**Proteome of Bacteroides thetaiotaomicron grown anaerobically in LB medium (rows 1–249 of 1494)**

Bacteroides thetaiotaomicron is an anaerobic human gut bacterium known for breaking down complex polysaccharides with Sus-like uptake and degradation systems. Cells were grown anaerobically in LB broth, and whole-cell protein was digested and analysed by LC-MS/MS. The data belong to a multi-species collection assembled to train peptide-identification software.

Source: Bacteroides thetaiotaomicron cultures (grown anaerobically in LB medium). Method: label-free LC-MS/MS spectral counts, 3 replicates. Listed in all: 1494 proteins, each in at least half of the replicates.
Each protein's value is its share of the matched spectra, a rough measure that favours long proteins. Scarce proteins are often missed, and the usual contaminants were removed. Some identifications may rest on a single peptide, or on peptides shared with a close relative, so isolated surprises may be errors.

| symbol | description | abundance (%) |
| --- | --- | --- |
| BT_4263 | Glyceraldehyde-3-phosphate dehydrogenase | 2.7 |
| pckA | Phosphoenolpyruvate carboxykinase (ATP) | 2.1 |
| groEL | Chaperonin GroEL | 1.5 |
| mdh | Malate dehydrogenase | 1.2 |
| BT_0565 | Putative heat shock protein | 0.96 |
| eno | Enolase | 0.95 |
| dnaK | Chaperone protein DnaK | 0.91 |
| BT_1973 | Glutamate dehydrogenase | 0.77 |
| BT_1747 | Pyruvate-flavodoxin oxidoreductase | 0.67 |
| BT_1691 | Fructose-bisphosphate aldolase | 0.65 |
| BT_1548 | Phosphoglucomutase phosphomannomutase | 0.62 |
| clpB | Chaperone protein ClpB | 0.59 |
| BT_1373 | Ferritin | 0.58 |
| BT_1526 | Inositol-3-phosphate synthase 1 | 0.58 |
| tuf | Elongation factor Tu | 0.54 |
| tpx | Probable thiol peroxidase | 0.5 |
| BT_2844 | TPR domain protein | 0.5 |
| BT_2167 | Elongation factor G | 0.49 |
| BT_0347 | Transketolase | 0.48 |
| BT_2256 | Fumarate hydratase class I, anaerobic | 0.46 |
| pgk | Phosphoglycerate kinase | 0.46 |
| serC | Phosphoserine aminotransferase | 0.46 |
| BT_2830 | DNA-binding protein HU-beta | 0.44 |
| BT_1659 | Fructose-bisphosphate aldolase class I | 0.43 |
| BT_0900 | Putative tetratricopeptide repeat family protein | 0.42 |
| groES | Co-chaperonin GroES | 0.42 |
| rpoC | DNA-directed RNA polymerase subunit beta' | 0.42 |
| rplL | Large ribosomal subunit protein bL12 | 0.41 |
| BT_2741 | Sigma-54 modulation protein | 0.41 |
| BT_3182 | Rubrerythrin | 0.4 |
| BT_0173 | GGGtGRT protein | 0.4 |
| BT_2570 | Glutamate decarboxylase | 0.39 |
| pgi | Glucose-6-phosphate isomerase | 0.38 |
| BT_3080 | Cysteine synthase | 0.38 |
| BT_1152 | D-3-phosphoglycerate dehydrogenase | 0.37 |
| BT_3841 | FKBP-type peptidyl-prolyl cis-transisomerase (Trigger factor) | 0.37 |
| BT_0644 | Pyruvate phosphate dikinase | 0.37 |
| pnp | Polyribonucleotide nucleotidyltransferase | 0.37 |
| BT_1293 | Alpha-glucan phosphorylase | 0.36 |
| guaB | Inosine-5'-monophosphate dehydrogenase | 0.36 |
| BT_0258 | Putative glucosamine-6-phosphate deaminase-like protein BT_0258 | 0.36 |
| gpmA2 | 2,3-bisphosphoglycerate-dependent phosphoglycerate mutase 2 | 0.35 |
| rpoB | DNA-directed RNA polymerase subunit beta | 0.34 |
| pfp | Pyrophosphate--fructose 6-phosphate 1-phosphotransferase | 0.34 |
| tpiA | Triosephosphate isomerase | 0.34 |
| BT_2070 | Citrate synthase | 0.33 |
| BT_2812 | Alkyl hydroperoxide reductase C22 protein | 0.32 |
| BT_0418 | Outer membrane porin F | 0.31 |
| purC | Phosphoribosylaminoimidazole-succinocarboxamide synthase | 0.31 |
| htpG | Chaperone protein HtpG | 0.3 |
| pepT | Peptidase T | 0.3 |
| BT_2510 | Malate dehydrogenase | 0.3 |
| BT_3054 | Succinate dehydrogenase flavoprotein subunit | 0.3 |
| BT_0373 | Mannose-6-phosphate isomerase | 0.29 |
| BT_2841 | Pyruvate kinase | 0.28 |
| BT_1312 | Serine protease | 0.28 |
| BT_1615 | Aminoacyl-histidine dipeptidase | 0.28 |
| BT_1789 | Aminopeptidase C (Bleomycin hydrolase) | 0.27 |
| BT_2522 | Xaa-Pro aminopeptidase | 0.27 |
| ileS | Isoleucine--tRNA ligase | 0.27 |
| gcvP | Glycine dehydrogenase (decarboxylating) | 0.27 |
| infB | Translation initiation factor IF-2 | 0.27 |
| fusA | Elongation factor G | 0.26 |
| BT_3358 | 3-oxoacyl-[acyl-carrier-protein] synthase 2 | 0.26 |
| purL | Phosphoribosylformylglycinamidine synthase | 0.26 |
| BT_1222 | 6-phosphogluconate dehydrogenase, decarboxylating | 0.26 |
| atpD | ATP synthase subunit beta | 0.26 |
| gpmI | 2,3-bisphosphoglycerate-independent phosphoglycerate mutase | 0.26 |
| BT_4345 | 30S ribosomal protein S1 | 0.26 |
| BT_1979 | Meso-diaminopimelate D-dehydrogenase | 0.26 |
| ahcY | Adenosylhomocysteinase | 0.25 |
| ackA | Acetate kinase | 0.25 |
| frr | Ribosome-recycling factor | 0.25 |
| tsf | Elongation factor Ts | 0.25 |
| BT_2145 | Ribonucleoside-diphosphate reductase alpha chain | 0.25 |
| BT_1375 | Aspartokinase | 0.25 |
| BT_4188 | Enoyl-[acyl-carrier-protein] reductase | 0.25 |
| gyrA | DNA gyrase subunit A | 0.24 |
| BT_1106 | Fructose-bisphosphate aldolase class I | 0.24 |
| BT_2755 | Aspartate ammonia-lyase | 0.24 |
| purA | Adenylosuccinate synthetase | 0.24 |
| BT_2493 | ROK family transcriptional repressor, with glucokinase domain | 0.24 |
| BT_3692 | Phosphate acetyltransferase | 0.23 |
| zwf | Glucose-6-phosphate 1-dehydrogenase | 0.23 |
| BT_3871 | Adenylosuccinate lyase | 0.23 |
| BT_3648 | Putative modulator of DNA gyrase | 0.23 |
| BT_3872 | Pseudouridine synthase | 0.23 |
| BT_2409 | Putative TonB-dependent outer membrane protein | 0.23 |
| BT_4045 | Aminoacyl-histidine dipeptidase | 0.22 |
| BT_3723 | Putative outer membrane protein OmpH | 0.22 |
| greA | Transcription elongation factor GreA | 0.22 |
| BT_1104 | Small heat shock protein | 0.22 |
| lysS | Lysine--tRNA ligase | 0.22 |
| asd | Aspartate-semialdehyde dehydrogenase | 0.22 |
| BT_1107 | Ferritin | 0.22 |
| BT_0517 | Flavodoxin | 0.21 |
| BT_0701 | Putative ATPase/kinase | 0.21 |
| BT_2158 | Putative dehydrogenase | 0.21 |
| secA | Protein translocase subunit SecA | 0.21 |
| BT_0370 | Galactokinase | 0.21 |
| BT_0237 | Peptidase, trypsin-like serine and cysteine | 0.21 |
| pyrG | CTP synthase | 0.2 |
| BT_1100 | Alpha-glucan phosphorylase | 0.2 |
| BT_1969 | NADP-dependent malate dehydrogenase | 0.2 |
| BT_1686 | Propionyl-CoA carboxylase beta chain | 0.2 |
| BT_3263 | Deoxyribose-phosphate aldolase | 0.2 |
| BT_1806 | Acyl-CoA dehydrogenase | 0.19 |
| BT_4312 | Seryl-tRNA synthetase | 0.19 |
| BT_3193 | Putative coenzyme A transferase | 0.19 |
| BT_2072 | Aconitate hydratase | 0.19 |
| BT_3823 | Putative bacterioferritin-related protein | 0.19 |
| BT_0785 | Glutamine synthetase I | 0.19 |
| rpsB | Small ribosomal subunit protein uS2 | 0.19 |
| purH | Bifunctional purine biosynthesis protein PurH | 0.19 |
| kbl | 2-amino-3-ketobutyrate coenzyme A ligase | 0.19 |
| BT_1334 | PhoH-like protein | 0.19 |
| BT_4368 | Uncharacterized protein | 0.19 |
| BT_1450 | Propionyl-CoA carboxylase beta chain | 0.19 |
| glsA | Glutaminase | 0.18 |
| BT_1998 | Anaerobic ribonucleoside-triphosphate reductase | 0.18 |
| BT_4129 | Outer membrane assembly protein | 0.18 |
| tal | Probable transaldolase | 0.18 |
| BT_0518 | Bifunctional purine biosynthesis protein, putative 5-aminoimidazole-4-carboxamide ribonucleotide(AICAR) transformylase/IMP cyclohydrolase | 0.18 |
| BT_4371 | Peptidyl-prolyl cis-trans isomerase | 0.18 |
| BT_4041 | DUF349 domain-containing protein | 0.18 |
| BT_0655 | Superoxide dismutase | 0.18 |
| nagB | Glucosamine-6-phosphate deaminase | 0.18 |
| gdhA | Glutamate dehydrogenase | 0.18 |
| BT_0216 | Putative rubrerythrin | 0.18 |
| glyA | Serine hydroxymethyltransferase | 0.18 |
| BT_3340 | Beta-galactosidase | 0.17 |
| kduI1 | 4-deoxy-L-threo-5-hexosulose-uronate ketol-isomerase 1 | 0.17 |
| metG | Methionine--tRNA ligase | 0.17 |
| BT_2743 | Putative aminopeptidase | 0.17 |
| BT_1917 | Propionyl-CoA carboxylase beta chain | 0.17 |
| BT_3562 | Endonuclease YhcR N-terminal domain-containing protein | 0.17 |
| BT_2085 | Putative succinyl-diaminopimelate desuccinylase | 0.17 |
| BT_2626 | SusC homolog | 0.16 |
| BT_1196 | Pyruvate carboxylase subunit B | 0.16 |
| BT_1207 | Glycerate dehydrogenase (NADH-dependent) | 0.16 |
| BT_0883 | C4-type zinc ribbon domain-containing protein | 0.16 |
| BT_3649 | Putative modulator of DNA gyrase | 0.16 |
| BT_4649 | DUF4890 domain-containing protein | 0.16 |
| uxaC | Uronate isomerase | 0.16 |
| BT_1364 | DNA polymerase III subunit beta | 0.16 |
| BT_2090 | Methylmalonyl-CoA mutase large subunit | 0.16 |
| BT_3866 | Carbamoyl-phosphate synthase (glutamine-hydrolyzing) | 0.16 |
| BT_1403 | 1-deoxy-D-xylulose-5-phosphate synthase | 0.16 |
| thrS | Threonine--tRNA ligase | 0.16 |
| rpsD | Small ribosomal subunit protein uS4 | 0.16 |
| alaS | Alanine--tRNA ligase | 0.16 |
| BT_1847 | Transcriptional regulator, AraC/XylS family | 0.16 |
| BT_0910 | Magnesium chelatase, subunit I | 0.16 |
| BT_2272 | Chromosome partition protein Smc | 0.16 |
| BT_0766 | Tetratricopeptide repeat protein | 0.16 |
| BT_1325 | Glutamine--tRNA ligase | 0.16 |
| BT_3848 | Peptidylprolyl isomerase | 0.15 |
| BT_0735 | Aspartate decarboxylase AsdA | 0.15 |
| BT_3724 | Cationic outer membrane protein | 0.15 |
| BT_0488 | 2-dehydro-3-deoxygluconokinase | 0.15 |
| glyQS | Glycine--tRNA ligase | 0.15 |
| grpE | Protein GrpE | 0.15 |
| BT_4047 | Alpha-2-macroglobulin-like protein | 0.15 |
| BT_1846 | Putative dipeptidyl-peptidase III | 0.15 |
| purD | Phosphoribosylamine--glycine ligase | 0.15 |
| pfkA1 | ATP-dependent 6-phosphofructokinase 1 | 0.15 |
| BT_3808 | Nucleotidyltransferase family protein | 0.15 |
| aspS | Aspartate--tRNA ligase | 0.15 |
| BT_0174 | NifU homolog involved in Fe-S cluster formation | 0.15 |
| BT_3708 | Alkaline phosphatase III | 0.15 |
| metK | S-adenosylmethionine synthase | 0.15 |
| BT_1542 | Putative pyridine nucleotide-disulfide oxidoreductase | 0.14 |
| BT_1697 | Pyruvate carboxylase subunit B | 0.14 |
| pfkA2 | ATP-dependent 6-phosphofructokinase 2 | 0.14 |
| BT_4336 | Thioredoxin reductase | 0.14 |
| BT_3147 | Fimbrillin family protein | 0.14 |
| atpA | V-type ATP synthase alpha chain | 0.14 |
| BT_4126 | Flavoprotein | 0.14 |
| rplD | Large ribosomal subunit protein uL4 | 0.14 |
| BT_3232 | Gluconate 5-dehydrogenase | 0.14 |
| BT_0623 | Putative UDP-glucose 4-epimerase | 0.14 |
| BT_1033 | 1,4-beta-mannosyl-N-acetylglucosamine phosphorylase | 0.14 |
| BT_2091 | Methylmalonyl-CoA mutase small subunit | 0.14 |
| BT_2229 | Thioredoxin | 0.14 |
| leuS | Leucine--tRNA ligase | 0.14 |
| BT_1449 | Biotin carboxylase | 0.14 |
| proS | Proline--tRNA ligase | 0.14 |
| BT_2757 | L-asparaginase II | 0.14 |
| BT_2415 | Aspartate aminotransferase | 0.14 |
| BT_1391 | Bacterial outer membrane protein | 0.14 |
| BT_3771 | 3-oxoacyl-[acyl-carrier protein] reductase | 0.14 |
| BT_0372 | Aldose 1-epimerase | 0.14 |
| BT_4220 | Flotillin-like protein | 0.14 |
| BT_3788 | SusC homolog | 0.14 |
| BT_3560 | TonB-dependent receptor | 0.14 |
| BT_3567 | Periplasmic beta-glucosidase | 0.14 |
| topA | DNA topoisomerase 1 | 0.14 |
| BT_1492 | Tyrosine phenol-lyase | 0.14 |
| BT_1301 | ATP synthase subunit E | 0.13 |
| BT_0789 | Malonyl CoA-acyl carrier protein transacylase | 0.13 |
| BT_1881 | Purine nucleoside phosphorylase | 0.13 |
| BT_3958 | SusC homolog | 0.13 |
| BT_0557 | Carbamoyl-phosphate synthase (glutamine-hydrolyzing) | 0.13 |
| BT_3789 | SusD homolog | 0.13 |
| cysS | Cysteine--tRNA ligase | 0.13 |
| rpsG | Small ribosomal subunit protein uS7 | 0.13 |
| BT_3145 | Uncharacterized protein | 0.13 |
| BT_1804 | Electron transfer flavoprotein beta-subunit | 0.13 |
| rho | Transcription termination factor Rho | 0.13 |
| gmd | GDP-mannose 4,6-dehydratase | 0.13 |
| rplB | Large ribosomal subunit protein uL2 | 0.13 |
| ribBA | Riboflavin biosynthesis protein RibBA | 0.13 |
| BT_4101 | Alanine racemase | 0.13 |
| BT_0312 | 2-oxoisovalerate dehydrogenase beta subunit | 0.13 |
| rpoA | DNA-directed RNA polymerase subunit alpha | 0.12 |
| BT_1333 | Putative dihydropyrimidine dehydrogenase | 0.12 |
| BT_3802 | Peptidyl-prolyl cis-trans isomerase | 0.12 |
| BT_3950 | Phosphoglucomutase/phosphomannomutase | 0.12 |
| BT_3760 | Argininosuccinate synthase | 0.12 |
| aroC | Chorismate synthase | 0.12 |
| araA | L-arabinose isomerase | 0.12 |
| BT_4262 | Peptidyl-dipeptidase | 0.12 |
| clpP | ATP-dependent Clp protease proteolytic subunit | 0.12 |
| BT_1549 | Putative secreted peptidase | 0.12 |
| BT_2625 | SusD homolog | 0.12 |
| asnS | Asparagine--tRNA ligase | 0.12 |
| BT_1805 | Electron transfer flavoprotein alpha-subunit | 0.12 |
| xylA | Xylose isomerase | 0.12 |
| BT_1720 | Phosphoenolpyruvate phosphomutase | 0.12 |
| BT_4193 | Dipeptidyl peptidase IV | 0.11 |
| BT_1151 | DUF1015 domain-containing protein | 0.11 |
| BT_0888 | AMP nucleosidase | 0.11 |
| BT_1331 | DUF4494 domain-containing protein | 0.11 |
| BT_1226 | Putative long-chain-fatty-acid--CoA ligase | 0.11 |
| pyrE | Orotate phosphoribosyltransferase | 0.11 |
| BT_2977 | Peptidyl-prolyl cis-trans isomerase | 0.11 |
| BT_3082 | 2,6-beta-D-fructofuranosidase | 0.11 |
| BT_4595 | Uncharacterized protein | 0.11 |
| BT_3742 | DUF5018 domain-containing protein | 0.11 |
| kduI2 | 4-deoxy-L-threo-5-hexosulose-uronate ketol-isomerase 2 | 0.11 |
| BT_0602 | UDP-N-acetyl-D-mannosaminuronic acid dehydrogenase | 0.11 |
| rplO | Large ribosomal subunit protein uL15 | 0.11 |
| purT | Formate-dependent phosphoribosylglycinamide formyltransferase | 0.11 |
| BT_3443 | YqeY-like protein | 0.11 |
| BT_1218 | Abasic site processing protein | 0.11 |
| rpsF | Small ribosomal subunit protein bS6 | 0.11 |
| BT_0164 | Putative outer membrane protein, alpha-2-macroglobulin-like protein | 0.11 |
| uxaB | Altronate oxidoreductase | 0.11 |
| BT_3925 | Nucleoside diphosphate kinase | 0.11 |

Glycolytic enzymes dominate the most abundant proteins, led by glyceraldehyde-3-phosphate dehydrogenase, enolase, phosphoglycerate kinase and two aldolases. They appear alongside phosphoenolpyruvate carboxykinase and the chaperones GroEL, DnaK and ClpB. Several oxidative-stress proteins also rank high, including ferritin, thiol peroxidase, rubrerythrin and alkyl hydroperoxide reductase.